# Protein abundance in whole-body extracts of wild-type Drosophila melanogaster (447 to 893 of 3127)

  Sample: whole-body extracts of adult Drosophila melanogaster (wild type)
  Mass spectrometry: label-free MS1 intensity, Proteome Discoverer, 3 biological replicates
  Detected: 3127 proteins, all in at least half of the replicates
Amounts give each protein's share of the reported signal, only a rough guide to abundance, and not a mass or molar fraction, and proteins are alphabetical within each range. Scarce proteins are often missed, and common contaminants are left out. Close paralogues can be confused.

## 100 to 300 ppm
26-29-p; Aats-asn; Aats-asp; Aats-ile; Aats-lys; Aats-tyr; Aats-val; Adss (Adenylosuccinate synthetase); AGO1; Ak1 (Adenylate kinase 1); Akap200; alpha-PheRS (Phenylalanine--tRNA ligase alpha subunit); alphaCop; alphaTub67C (Tubulin alpha-4 chain); Aly; Amph; Ank2; AnxB10 (Annexin B10); Aralar (Electrogenic aspartate/glutamate antiporter Aralar, mitochondrial); Arr2 (Phosrestin-1); B52 (Serine-arginine protein 55); Bacc (Bacchus); Bap; bero (UPAR/Ly6 domain-containing protein bero); beta-PheRS (Phenylalanine--tRNA ligase beta subunit); betaTub97EF; bnb (Protein bangles and beads).
bor (ATPase family AAA domain-containing protein 3A homolog); Bsg; bur; CaBP1 (Protein disulfide-isomerase A6 homolog); CaMKII; Cand1 (Cullin-associated NEDD8-dissociated protein 1); Capr (Caprin homolog); capt; Cbp53E (Calbindin-32); Cdc37 (Hsp90 co-chaperone Cdc37); CG10077; CG10320; CG1041; CG10576; CG10602; CG10863; CG10911; CG10932; CG10992; CG11151; CG11208; CG11455; CG11771; CG11779; CG11980; CG12082; CG12140.
CG12400; CG12859; CG13220; CG13321; CG13492; CG1354 (Obg-like ATPase 1); CG13551; CG1371; CG13850; CG14168; CG1440; CG14476; CG15100; CG1648; CG16712; CG16885; CG16936; CG17127; CG1732; CG17331; CG18522; CG18815; CG1910; CG2767; CG2774; CG2915; CG30122.
CG3074; CG31233; CG3192; CG3214; CG32164; CG32473; CG33123; CG33303; CG3397; CG34417; CG34455; CG3446; CG3590; CG3663; CG3760 (Protein CDV3 homolog); CG42351; CG4239; CG43078; CG4365; CG44242; CG45076 (Uncharacterized protein CG45076); CG4572; CG4747; CG5174; CG5384; CG5390; CG5482.
CG5548; CG5554; CG5590; CG5885; CG5946; CG5958; CG5999; CG6028; CG6045; CG6180; CG6206; CG6370; CG6409; CG6453; CG6463; CG6512; CG6523; CG6673; CG6726; CG6767; CG7712; CG7911; CG8420; CG8507; CG8680; CG8728; CG8834.
CG8888; CG8993; CG9119; CG9172; CG9391; CG9471; CG9510; CG9512; CG9577; chic (Profilin); chp; cl; Clect27; clu (Protein clueless); Col4a1 (Collagen alpha-1(IV) chain); coro; Cp15 (Chorion protein S15); cpa (F-actin-capping protein subunit alpha); cPges (Cytosolic Prostaglandin E synthase); Cpr64Aa; Cpr72Ec; CRMP; Cse1 (Exportin-2); CSN4 (COP9 signalosome complex subunit 4); ctp (Dynein light chain 1, cytoplasmic); cup (Protein cup); Cyp12a4 (Probable cytochrome P450 12a4, mitochondrial).
deltaCOP; desat1; Dip-B; dj-1beta (Protein dj-1beta); Drp1; dUTPase; Eb1; EbpIII (Ejaculatory bulb-specific protein 3); eEF1alpha2 (Elongation factor 1-alpha 2); eIF-4B; eIF1 (Eukaryotic translation initiation factor eIF1); eIF2beta (Eukaryotic translation initiation factor 2 subunit 2); eIF3a (Eukaryotic translation initiation factor 3 subunit A); eIF3b (Eukaryotic translation initiation factor 3 subunit B); eIF3d1 (Eukaryotic translation initiation factor 3 subunit D-1); eIF3e (Eukaryotic translation initiation factor 3 subunit E); eIF3h (Eukaryotic translation initiation factor 3 subunit H); eIF3i (Eukaryotic translation initiation factor 3 subunit I); eIF3j (Eukaryotic translation initiation factor 3 subunit J); eIF3k (Eukaryotic translation initiation factor 3 subunit K); eIF3l (Eukaryotic translation initiation factor 3 subunit L); eIF3m (Eukaryotic translation initiation factor 3 subunit M); eIF4E1 (Eukaryotic translation initiation factor 4E1); eIF6 (Eukaryotic translation initiation factor 6); Eip55E; Elf; eRF1 (Eukaryotic peptide chain release factor subunit 1).
Est-6 (Esterase-6); exu (Maternal protein exuperantia); Fas1; fax (Failed axon connections); fbp; Fdh (Alcohol dehydrogenase class-3); FeCh (Ferrochelatase, mitochondrial); Fib (rRNA 2'-O-methyltransferase fibrillarin); Fkbp13; Fkbp39 (39 kDa FK506-binding nuclear protein); flr (Actin-interacting protein 1); Fmr1 (Fragile X messenger ribonucleoprotein 1 homolog); futsch (Microtubule-associated protein futsch); G6pd (Glucose-6-phosphate 1-dehydrogenase); Gad1 (Glutamate decarboxylase); Gale (UDP-glucose 4-epimerase); Galk; gammaCOP (Coatomer subunit gamma); Gclm; Gel (Gelsolin); GILT1 (GILT-like protein 1); Gip (Putative hydroxypyruvate isomerase); GlyRS (Glycine--tRNA ligase); Glys (Glycogen [starch] synthase); Got1; granny-smith; GS.
Gs1 (Glutamine synthetase 1, mitochondrial); Gs1l (Probable pseudouridine-5'-phosphatase); Hel25E (ATP-dependent RNA helicase WM6); Hex-A; Hex-C; Hmu (Adipocyte plasma membrane-associated protein Hemomucin); hoip (NHP2-like protein 1 homolog); Hrb27C (Heterogeneous nuclear ribonucleoprotein 27C); Hsp27 (Heat shock protein 27); Idgf2 (Chitinase-like protein Idgf2); Idgf6 (Imaginal disk growth factor 6); Inos (Inositol-3-phosphate synthase); Inx2 (Innexin inx2); jar (Myosin heavy chain 95F); Kap-alpha3; kra (Protein krasavietz); l(2)35Di; l(2)k14505; l(3)03670; l(3)neo18; La (La protein homolog); Ldh (L-lactate dehydrogenase); Letm1 (Mitochondrial proton/calcium exchanger protein); lig; Lmpt; Lsd-2 (Lipid storage droplets surface-binding protein 2); lva (Protein lava lamp).
Mal-A1 (Maltase A1); Map205; Mecr (Enoyl-[acyl-carrier-protein] reductase, mitochondrial); Mfe2 (Peroxisomal multifunctional enzyme type 2); Mlc-c; Mlp60A; Mlp60A (Muscle LIM protein 1); Mov34; mRpL12; msk; mst (Protein misato); mts (Serine/threonine-protein phosphatase PP2A); Myo61F (Unconventional myosin IC); Nasp (Nuclear autoantigenic sperm protein homolog); Nat1; Ndg (Nidogen); Nfs1 (Cysteine desulfurase, mitochondrial); NO66 (Bifunctional lysine-specific demethylase and histidyl-hydroxylase NO66); nop5; Nop60B (H/ACA ribonucleoprotein complex subunit 4); NP15.6; Nrg; nrv1 (Sodium/potassium-transporting ATPase subunit beta-1); nrv3; Nup358 (E3 SUMO-protein ligase RanBP2); Oat (Ornithine aminotransferase, mitochondrial); Obp56a (General odorant-binding protein 56a).
opa1-like; Ost48 (Dolichyl-diphosphooligosaccharide--protein glycosyltransferase 48 kDa subunit); p38b (Mitogen-activated protein kinase p38b); pain (Transient receptor potential cation channel protein painless); Pdh; Pen (Importin subunit alpha); Pep (Zinc finger protein on ecdysone puffs); Pfdn2 (Probable prefoldin subunit 2); PHGPx; pix (Protein Pixie); Pka-R2 (cAMP-dependent protein kinase type II regulatory subunit); pont (RuvB-like helicase 1); Pp1-87B (Serine/threonine-protein phosphatase alpha-2 isoform); Prosalpha1 (Proteasome subunit alpha type-6); Prosalpha3 (Proteasome subunit alpha type-4); Prosalpha4 (Proteasome subunit alpha type-7-1); Prosalpha5 (Proteasome subunit alpha type-5); Prosbeta2; Prosbeta6 (Proteasome subunit beta type-1); Prosbeta7 (Proteasome subunit beta type-4); prtp (Thioredoxin domain-containing protein 5 homolog); Psa; Psat (Phosphoserine aminotransferase); Pu (GTP cyclohydrolase 1); Pxt (Chorion peroxidase); QIL1 (MICOS complex subunit MIC13 homolog QIL1); Rab1.
Rab11; Ran (GTP-binding nuclear protein Ran); Rcc1 (Regulator of chromosome condensation); RhoGDI; rin; rl (Mitogen-activated protein kinase ERK-A); Rm62 (ATP-dependent RNA helicase p62); Rop (Protein ROP); RpL13A (Large ribosomal subunit protein uL13); RpL17 (Large ribosomal subunit protein uL22); RpL19 (Large ribosomal subunit protein eL19); RpL24 (Large ribosomal subunit protein eL24); RpL27; RpL29 (Large ribosomal subunit protein eL29); RpL32 (Large ribosomal subunit protein eL32); RpL34b; RpL35A; Rpn10 (26S proteasome non-ATPase regulatory subunit 4); Rpn11 (26S proteasome non-ATPase regulatory subunit 14); Rpn13 (Proteasomal ubiquitin receptor ADRM1 homolog); Rpn5; Rpn7 (26S proteasome non-ATPase regulatory subunit 6); RpS11 (Small ribosomal subunit protein uS17); RpS24; RpS25 (Small ribosomal subunit protein eS25); RpS26 (Small ribosomal subunit protein eS26); RpS5a (Small ribosomal subunit protein uS7A).
Rpt6 (26S proteasome regulatory subunit 8); Sc2; scf; ScpX; sea; sec23; sec31; Sec61alpha; shi; shrb (Charged multivesicular body protein 4); skpA; Snap25 (Synaptosomal-associated protein 25); Sodh-1; SpdS; Spn27A (Serine protease inhibitor 27A); sqh (Myosin regulatory light chain sqh); Ssadh; SsRbeta; Stam; ste24a; su(r); Sucb; Taldo (Probable transaldolase); Tapdelta; Tim8 (Mitochondrial import inner membrane translocase subunit Tim8); tobi; Tom20.
Tom40 (Mitochondrial import receptor subunit TOM40 homolog 1); Treh (Trehalase); Trx2 (Thioredoxin-2); Uch (Ubiquitin carboxyl-terminal hydrolase); Uch-L3; Ucrh; UK114 (RutC family protein UK114); v(2)k05816; vas (ATP-dependent RNA helicase vasa); Vha14-1 (V-type proton ATPase subunit F 1); Vha16-1 (V-type proton ATPase 16 kDa proteolipid subunit c); Vha36-1 (V-type proton ATPase subunit D 1); Vha68-1 (V-type proton ATPase catalytic subunit A isoform 1); VhaAC39-1 (V-type proton ATPase subunit d 1); vib; vig2; vkg; vlc; yl (Vitellogenin receptor Yl); yps.

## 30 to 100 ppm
128up (Guanylate binding protein 128up); Aldh-III; ALiX; Aos1; ApepP (Xaa-Pro aminopeptidase ApepP); beta'COP (Coatomer subunit beta'); CG10562; CG10638; CG10639.
CG11255; CG14434; CG1561; CG16758; CG17514; CG2862; CG30000; CG30415; CG32626.
CG3566; CG42813; CG4538; CG4752; CG6178; CG7322; CG8858 (Proteasome-associated protein ECM29 homolog); CG8927; CG9436.
CG9572; CG9603; CG9953; CkIIalpha (Casein kinase II subunit alpha); Clc (Clathrin light chain); Clic (Chloride intracellular channel Clic); Cyt-b5-r (Cytochrome b5-related protein); Dak1; dlg1.
eIF3g1 (Eukaryotic translation initiation factor 3 subunit G-1); EndoGI; Fit1 (Unc-112-related protein); fon; glob1; Hsp26 (Heat shock protein 26); l(2)efl (Protein lethal(2)essential for life); Lcp65Ac; Mal-A5.
Mgstl; MRP; mRpS22; MSBP; Nmt (Glycylpeptide N-tetradecanoyltransferase); nrv2 (Sodium/potassium-transporting ATPase subunit beta-2); NUCB1; Obp19d (General odorant-binding protein 19d); Obp56d (General odorant-binding protein 56d).
ox (Cytochrome b-c1 complex subunit 9); p47; Prosalpha2 (Proteasome subunit alpha type-2); Prosbeta1; Rad23; Rbp2; REG; rept (RuvB-like helicase 2); retinin (Retinin).
Rpn12; Sh3beta; smp-30; Spn4; Spn88Ea (Serine protease inhibitor 88Ea); Tango1 (Transport and Golgi organization protein 1); tmod; TpnC47D (Troponin C, isoform 2); Uev1A.
und; Vha13 (V-type proton ATPase subunit G); Vm32E (Vitelline membrane protein Vm32E); Vml (Vitelline membrane-like protein).